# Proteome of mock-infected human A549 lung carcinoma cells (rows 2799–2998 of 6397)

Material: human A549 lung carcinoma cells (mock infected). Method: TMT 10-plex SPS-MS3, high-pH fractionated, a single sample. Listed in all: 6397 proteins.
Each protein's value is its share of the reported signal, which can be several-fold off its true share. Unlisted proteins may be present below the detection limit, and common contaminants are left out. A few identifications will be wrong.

| rank | gene name | accession | name | abundance (ppm) |
| --- | --- | --- | --- | --- |
| 2799 | PRPF38B | Q5VTL8 | Pre-mRNA-splicing factor 38B | 80 |
| 2800 | SLFN11 | Q7Z7L1 | Schlafen family member 11 | 80 |
| 2801 | RAB3D | O95716 | Ras-related protein Rab-3D | 80 |
| 2802 | NDUFS8 | O00217 | NADH dehydrogenase [ubiquinone] iron-sulfur protein 8, mitochondrial | 80 |
| 2803 | PPIL2 | Q13356 | RING-type E3 ubiquitin-protein ligase PPIL2 | 80 |
| 2804 | EXOSC5 | Q9NQT4 | Exosome complex component RRP46 | 80 |
| 2805 | BRD8 | Q9H0E9 | Bromodomain-containing protein 8 | 80 |
| 2806 | SNTB2 | Q13425 | Beta-2-syntrophin | 80 |
| 2807 | SAMHD1 | Q9Y3Z3 | Deoxynucleoside triphosphate triphosphohydrolase SAMHD1 | 80 |
| 2808 | XPO4 | Q9C0E2 | Exportin-4 | 80 |
| 2809 | MAPK3 | P27361 | Mitogen-activated protein kinase 3 | 80 |
| 2810 | KIF13A | Q9H1H9 | Kinesin-like protein KIF13A | 80 |
| 2811 | NSA2 | O95478 | Ribosome biogenesis protein NSA2 homolog | 80 |
| 2812 | CDK6 | Q00534 | Cyclin-dependent kinase 6 | 80 |
| 2813 | PAPPA | Q13219 | Pappalysin-1 | 80 |
| 2814 | EEFSEC | P57772 | Selenocysteine-specific elongation factor | 80 |
| 2815 | COG6 | Q9Y2V7 | Conserved oligomeric Golgi complex subunit 6 | 80 |
| 2816 | ABCG2 | Q9UNQ0 | Broad substrate specificity ATP-binding cassette transporter ABCG2 | 79 |
| 2817 | NSMCE3 | Q96MG7 | Non-structural maintenance of chromosomes element 3 homolog | 79 |
| 2818 | NCDN | Q9UBB6 | Neurochondrin | 79 |
| 2819 | EMC8 | O43402 | ER membrane protein complex subunit 8 | 79 |
| 2820 | SLC33A1 | O00400 | Acetyl-coenzyme A transporter 1 | 79 |
| 2821 | TMED1 | Q13445 | Transmembrane emp24 domain-containing protein 1 | 79 |
| 2822 | MRPL9 | Q9BYD2 | Large ribosomal subunit protein bL9m | 79 |
| 2823 | RDH14 | Q9HBH5 | Retinol dehydrogenase 14 | 79 |
| 2824 | C17orf75 | Q9HAS0 | Protein Njmu-R1 | 79 |
| 2825 | L2HGDH | Q9H9P8 | L-2-hydroxyglutarate dehydrogenase, mitochondrial | 79 |
| 2826 | LIN7C | Q9NUP9 | Protein lin-7 homolog C | 79 |
| 2827 | LANCL2 | Q9NS86 | LanC-like protein 2 | 79 |
| 2828 | RER1 | O15258 | Protein RER1 | 79 |
| 2829 | TAF2 | Q6P1X5 | Transcription initiation factor TFIID subunit 2 | 79 |
| 2830 | ATG12 | O94817 | Ubiquitin-like protein ATG12 | 79 |
| 2831 | APPL2 | Q8NEU8 | DCC-interacting protein 13-beta | 78 |
| 2832 | GOLPH3 | Q9H4A6 | Golgi phosphoprotein 3 | 78 |
| 2833 | EPHX2 | P34913 | Bifunctional epoxide hydrolase 2 | 78 |
| 2834 | RRAGB | Q5VZM2 | Ras-related GTP-binding protein B | 78 |
| 2835 | GLMN | Q92990 | Glomulin | 78 |
| 2836 | MRPS26 | Q9BYN8 | Small ribosomal subunit protein mS26 | 78 |
| 2837 | LIMD1 | Q9UGP4 | LIM domain-containing protein 1 | 78 |
| 2838 | TXNDC9 | O14530 | Thioredoxin domain-containing protein 9 | 78 |
| 2839 | COMMD4 | Q9H0A8 | COMM domain-containing protein 4 | 78 |
| 2840 | LMAN2L | Q9H0V9 | VIP36-like protein | 78 |
| 2841 | ARIH2 | O95376 | E3 ubiquitin-protein ligase ARIH2 | 78 |
| 2842 | MRPS18B | Q9Y676 | Small ribosomal subunit protein mS40 | 78 |
| 2843 | RELA | Q04206 | Transcription factor p65 | 78 |
| 2844 | WDR45B | Q5MNZ6 | WD repeat domain phosphoinositide-interacting protein 3 | 78 |
| 2845 | WWTR1 | Q9GZV5 | WW domain-containing transcription regulator protein 1 | 78 |
| 2846 | COPS7B | Q9H9Q2 | COP9 signalosome complex subunit 7b | 78 |
| 2847 | RNASEH2B | Q5TBB1 | Ribonuclease H2 subunit B | 78 |
| 2848 | PMVK | Q15126 | Phosphomevalonate kinase | 78 |
| 2849 | CBX8 | Q9HC52 | Chromobox protein homolog 8 | 78 |
| 2850 | CYB5A | P00167 | Cytochrome b5 | 78 |
| 2851 | MOSPD2 | Q8NHP6 | Motile sperm domain-containing protein 2 | 78 |
| 2852 | RMDN1 | Q96DB5 | Regulator of microtubule dynamics protein 1 | 78 |
| 2853 | BRAP | Q7Z569 | BRCA1-associated protein | 78 |
| 2854 | NCSTN | Q92542 | Nicastrin | 78 |
| 2855 | TTF2 | Q9UNY4 | Transcription termination factor 2 | 78 |
| 2856 | SCRN3 | Q0VDG4 | Secernin-3 | 78 |
| 2857 | TPM3 | P06753 | Tropomyosin alpha-3 chain | 78 |
| 2858 | APOO | Q9BUR5 | MICOS complex subunit MIC26 | 78 |
| 2859 | MIF | P14174 | Macrophage migration inhibitory factor | 78 |
| 2860 | PCBD1 | P61457 | Pterin-4-alpha-carbinolamine dehydratase | 78 |
| 2861 | CSGALNACT1 | Q8TDX6 | Chondroitin sulfate N-acetylgalactosaminyltransferase 1 | 77 |
| 2862 | THBS1 | P07996 | Thrombospondin-1 | 77 |
| 2863 | FCHO2 | Q0JRZ9 | F-BAR domain only protein 2 | 77 |
| 2864 | SETD2 | Q9BYW2 | Histone-lysine N-methyltransferase SETD2 | 77 |
| 2865 | AKT1 | P31749 | RAC-alpha serine/threonine-protein kinase | 77 |
| 2866 | THYN1 | Q9P016 | Thymocyte nuclear protein 1 | 77 |
| 2867 | UCHL3 | P15374 | Ubiquitin carboxyl-terminal hydrolase isozyme L3 | 77 |
| 2868 | ELOA | Q14241 | Elongin-A | 77 |
| 2869 | GYG1 | P46976 | Glycogenin-1 | 77 |
| 2870 | TLE1 | Q04724 | Transducin-like enhancer protein 1 | 77 |
| 2871 | UBE2G1 | P62253 | Ubiquitin-conjugating enzyme E2 G1 | 77 |
| 2872 | SLC7A1 | P30825 | High affinity cationic amino acid transporter 1 | 77 |
| 2873 | ATG5 | Q9H1Y0 | Autophagy protein 5 | 77 |
| 2874 | SMAD4 | Q13485 | Mothers against decapentaplegic homolog 4 | 77 |
| 2875 | METTL16 | Q86W50 | RNA N(6)-adenosine-methyltransferase METTL16 | 77 |
| 2876 | SACS | Q9NZJ4 | Sacsin | 77 |
| 2877 | RPTOR | Q8N122 | Regulatory-associated protein of mTOR | 77 |
| 2878 | NOC4L | Q9BVI4 | Nucleolar complex protein 4 homolog | 77 |
| 2879 | ASCC2 | Q9H1I8 | Activating signal cointegrator 1 complex subunit 2 | 77 |
| 2880 | VPS45 | Q9NRW7 | Vacuolar protein sorting-associated protein 45 | 77 |
| 2881 | ALDH3B1 | P43353 | Aldehyde dehydrogenase family 3 member B1 | 77 |
| 2882 | SLC44A1 | Q8WWI5 | Choline transporter-like protein 1 | 77 |
| 2883 | RABL3 | Q5HYI8 | Rab-like protein 3 | 77 |
| 2884 | H2AZ1 | P0C0S5 | Histone H2A.Z | 77 |
| 2885 | REL | Q04864 | Proto-oncogene c-Rel | 77 |
| 2886 | OPTN | Q96CV9 | Optineurin | 77 |
| 2887 | GGA1 | Q9UJY5 | ADP-ribosylation factor-binding protein GGA1 | 76 |
| 2888 | SLC1A4 | P43007 | Neutral amino acid transporter A | 76 |
| 2889 | SRP19 | P09132 | Signal recognition particle 19 kDa protein | 76 |
| 2890 | C19orf47 | Q8N9M1 | Uncharacterized protein C19orf47 | 76 |
| 2891 | DECR2 | Q9NUI1 | Peroxisomal 2,4-dienoyl-CoA reductase [(3E)-enoyl-CoA-producing] | 76 |
| 2892 | KIF1C | O43896 | Kinesin-like protein KIF1C | 76 |
| 2893 | NOM1 | Q5C9Z4 | Nucleolar MIF4G domain-containing protein 1 | 76 |
| 2894 | VPS36 | Q86VN1 | Vacuolar protein-sorting-associated protein 36 | 76 |
| 2895 | TOR1A | O14656 | Torsin-1A | 76 |
| 2896 | NCBP2 | P52298 | Nuclear cap-binding protein subunit 2 | 76 |
| 2897 | COG1 | Q8WTW3 | Conserved oligomeric Golgi complex subunit 1 | 76 |
| 2898 | DMAP1 | Q9NPF5 | DNA methyltransferase 1-associated protein 1 | 76 |
| 2899 | FTSJ1 | Q9UET6 | tRNA (cytidine(32)/guanosine(34)-2'-O)-methyltransferase | 76 |
| 2900 | TRMT112 | Q9UI30 | Multifunctional methyltransferase subunit TRM112-like protein | 76 |
| 2901 | LSS | P48449 | Lanosterol synthase | 76 |
| 2902 | SLC35B2 | Q8TB61 | Adenosine 3'-phospho 5'-phosphosulfate transporter 1 | 76 |
| 2903 | NCLN | Q969V3 | BOS complex subunit NCLN | 76 |
| 2904 | DUSP3 | P51452 | Dual specificity protein phosphatase 3 | 76 |
| 2905 | CPSF4 | O95639 | Cleavage and polyadenylation specificity factor subunit 4 | 76 |
| 2906 | ARMC8 | Q8IUR7 | Armadillo repeat-containing protein 8 | 76 |
| 2907 | PPHLN1 | Q8NEY8 | Periphilin-1 | 76 |
| 2908 | FNTA | P49354 | Protein farnesyltransferase/geranylgeranyltransferase type-1 subunit alpha | 76 |
| 2909 | NME1 | P15531 | Nucleoside diphosphate kinase A | 76 |
| 2910 | HNRNPH2 | P55795 | Heterogeneous nuclear ribonucleoprotein H2 | 76 |
| 2911 | LAP3 | P28838 | Cytosol aminopeptidase | 76 |
| 2912 | STAT5B | P51692 | Signal transducer and activator of transcription 5B | 76 |
| 2913 | NVL | O15381 | Nuclear valosin-containing protein-like | 76 |
| 2914 | EMG1 | Q92979 | Ribosomal RNA small subunit methyltransferase NEP1 | 76 |
| 2915 | MPHOSPH6 | Q99547 | M-phase phosphoprotein 6 | 76 |
| 2916 | ARHGAP26 | Q9UNA1 | Rho GTPase-activating protein 26 | 76 |
| 2917 | LUC7L | Q9NQ29 | Putative RNA-binding protein Luc7-like 1 | 76 |
| 2918 | ARRB1 | P49407 | Beta-arrestin-1 | 76 |
| 2919 | PRPS2 | P11908 | Ribose-phosphate pyrophosphokinase 2 | 75 |
| 2920 | CISD2 | Q8N5K1 | CDGSH iron-sulfur domain-containing protein 2 | 75 |
| 2921 | SLC25A22 | Q9H936 | Mitochondrial glutamate carrier 1 | 75 |
| 2922 | TLK2 | Q86UE8 | Serine/threonine-protein kinase tousled-like 2 | 75 |
| 2923 | NUP37 | Q8NFH4 | Nucleoporin Nup37 | 75 |
| 2924 | AXL | P30530 | Tyrosine-protein kinase receptor UFO | 75 |
| 2925 | SELENBP1 | Q13228 | Methanethiol oxidase | 75 |
| 2926 | UFM1 | P61960 | Ubiquitin-fold modifier 1 | 75 |
| 2927 | NUDT2 | P50583 | Bis(5'-nucleosyl)-tetraphosphatase [asymmetrical] | 75 |
| 2928 | TDP2 | O95551 | Tyrosyl-DNA phosphodiesterase 2 | 75 |
| 2929 | NCOA6 | Q14686 | Nuclear receptor coactivator 6 | 75 |
| 2930 | ACSM3 | Q53FZ2 | Acyl-coenzyme A synthetase ACSM3, mitochondrial | 75 |
| 2931 | HEATR6 | Q6AI08 | HEAT repeat-containing protein 6 | 75 |
| 2932 | MTM1 | Q13496 | Myotubularin | 75 |
| 2933 | MAPKAPK2 | P49137 | MAP kinase-activated protein kinase 2 | 75 |
| 2934 | MTCH1 | Q9NZJ7 | Mitochondrial carrier homolog 1 | 75 |
| 2935 | GFM2 | Q969S9 | Ribosome-releasing factor 2, mitochondrial | 75 |
| 2936 | ATP5MG | O75964 | ATP synthase F(0) complex subunit g, mitochondrial | 75 |
| 2937 | TAF6L | Q9Y6J9 | TAF6-like RNA polymerase II p300/CBP-associated factor-associated factor 65 kDa subunit 6L | 75 |
| 2938 | RRP15 | Q9Y3B9 | RRP15-like protein | 75 |
| 2939 | UBE4A | Q14139 | Ubiquitin conjugation factor E4 A | 75 |
| 2940 | TUBG1 | P23258 | Tubulin gamma-1 chain | 75 |
| 2941 | PYCR1 | P32322 | Pyrroline-5-carboxylate reductase 1, mitochondrial | 75 |
| 2942 | PHF2 | O75151 | Lysine-specific demethylase PHF2 | 75 |
| 2943 | PRKAG1 | P54619 | 5'-AMP-activated protein kinase subunit gamma-1 | 74 |
| 2944 | SLX9 | Q9NSI2 | Ribosome biogenesis protein SLX9 homolog | 74 |
| 2945 | SEC24D | O94855 | Protein transport protein Sec24D | 74 |
| 2946 | LIMS1 | P48059 | LIM and senescent cell antigen-like-containing domain protein 1 | 74 |
| 2947 | ECD | O95905 | Protein ecdysoneless homolog | 74 |
| 2948 | TGS1 | Q96RS0 | Trimethylguanosine synthase | 74 |
| 2949 | ACADS | P16219 | Short-chain specific acyl-CoA dehydrogenase, mitochondrial | 74 |
| 2950 | PAAF1 | Q9BRP4 | Proteasomal ATPase-associated factor 1 | 74 |
| 2951 | DLG1 | Q12959 | Disks large homolog 1 | 74 |
| 2952 | MTPAP | Q9NVV4 | Poly(A) RNA polymerase, mitochondrial | 74 |
| 2953 | TAOK1 | Q7L7X3 | Serine/threonine-protein kinase TAO1 | 74 |
| 2954 | GDAP1 | Q8TB36 | Ganglioside-induced differentiation-associated protein 1 | 74 |
| 2955 | DCUN1D1 | Q96GG9 | DCN1-like protein 1 | 74 |
| 2956 | STK4 | Q13043 | Serine/threonine-protein kinase 4 | 74 |
| 2957 | XPNPEP3 | Q9NQH7 | Xaa-Pro aminopeptidase 3 | 74 |
| 2958 | NOL8 | Q76FK4 | Nucleolar protein 8 | 74 |
| 2959 | THOC7 | Q6I9Y2 | THO complex subunit 7 | 74 |
| 2960 | SULT1A3 | P0DMM9 | Sulfotransferase 1A3 | 74 |
| 2961 | AURKA | O14965 | Aurora kinase A | 74 |
| 2962 | LLGL2 | Q6P1M3 | LLGL scribble cell polarity complex component 2 | 74 |
| 2963 | VPS28 | Q9UK41 | Vacuolar protein sorting-associated protein 28 homolog | 74 |
| 2964 | ATP6V1D | Q9Y5K8 | V-type proton ATPase subunit D | 74 |
| 2965 | PPIG | Q13427 | Peptidyl-prolyl cis-trans isomerase G | 74 |
| 2966 | PARP14 | Q460N5 | Protein mono-ADP-ribosyltransferase PARP14 | 74 |
| 2967 | GRN | P28799 | Progranulin | 74 |
| 2968 | MRPL16 | Q9NX20 | Large ribosomal subunit protein uL16m | 74 |
| 2969 | ASH2L | Q9UBL3 | Set1/Ash2 histone methyltransferase complex subunit ASH2 | 74 |
| 2970 | SGPP1 | Q9BX95 | Sphingosine-1-phosphate phosphatase 1 | 73 |
| 2971 | TIA1 | P31483 | Cytotoxic granule associated RNA binding protein TIA1 | 73 |
| 2972 | OSTF1 | Q92882 | Osteoclast-stimulating factor 1 | 73 |
| 2973 | COA4 | Q9NYJ1 | Cytochrome c oxidase assembly factor 4 homolog, mitochondrial | 73 |
| 2974 | COG2 | Q14746 | Conserved oligomeric Golgi complex subunit 2 | 73 |
| 2975 | MRPL40 | Q9NQ50 | Large ribosomal subunit protein mL40 | 73 |
| 2976 | ZNF281 | Q9Y2X9 | Zinc finger protein 281 | 73 |
| 2977 | VPS18 | Q9P253 | Vacuolar protein sorting-associated protein 18 homolog | 73 |
| 2978 | BCS1L | Q9Y276 | Mitochondrial chaperone BCS1 | 73 |
| 2979 | INTS11 | Q5TA45 | Integrator complex subunit 11 | 73 |
| 2980 | VPS33A | Q96AX1 | Vacuolar protein sorting-associated protein 33A | 73 |
| 2981 | UHRF2 | Q96PU4 | E3 ubiquitin-protein ligase UHRF2 | 73 |
| 2982 | GALC | P54803 | Galactocerebrosidase | 73 |
| 2983 | POLR3B | Q9NW08 | DNA-directed RNA polymerase III subunit RPC2 | 73 |
| 2984 | SCAF4 | O95104 | SR-related and CTD-associated factor 4 | 73 |
| 2985 | PATL1 | Q86TB9 | Protein PAT1 homolog 1 | 73 |
| 2986 | TYMP | P19971 | Thymidine phosphorylase | 73 |
| 2987 | DCAF8 | Q5TAQ9 | DDB1- and CUL4-associated factor 8 | 73 |
| 2988 | IGFBP3 | P17936 | Insulin-like growth factor-binding protein 3 | 73 |
| 2989 | ADISSP | Q9GZN8 | Adipose-secreted signaling protein | 73 |
| 2990 | CDK9 | P50750 | Cyclin-dependent kinase 9 | 73 |
| 2991 | QKI | Q96PU8 | KH domain-containing RNA-binding protein QKI | 73 |
| 2992 | APPL1 | Q9UKG1 | DCC-interacting protein 13-alpha | 73 |
| 2993 | COG3 | Q96JB2 | Conserved oligomeric Golgi complex subunit 3 | 73 |
| 2994 | STAU2 | Q9NUL3 | Double-stranded RNA-binding protein Staufen homolog 2 | 73 |
| 2995 | ASDURF | L0R819 | ASNSD1 upstream open reading frame protein | 73 |
| 2996 | FHL1 | Q13642 | Four and a half LIM domains protein 1 | 73 |
| 2997 | MED4 | Q9NPJ6 | Mediator of RNA polymerase II transcription subunit 4 | 72 |
| 2998 | CASC3 | O15234 | Protein CASC3 | 72 |